## Macaca fascicularis Cysteine and glycine rich protein 1 (CSRP1)

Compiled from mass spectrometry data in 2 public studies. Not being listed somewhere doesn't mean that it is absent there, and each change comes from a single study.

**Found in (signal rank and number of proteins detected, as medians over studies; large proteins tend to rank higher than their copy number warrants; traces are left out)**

spinal cord  no. 89 of 5200 (1 study)
cerebral cortex  no. 140 of 5300 (1 study)

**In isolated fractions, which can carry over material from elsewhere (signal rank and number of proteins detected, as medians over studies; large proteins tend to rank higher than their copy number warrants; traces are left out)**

cerebral cortex, synaptosomes  no. 670 of 7900 (1 study)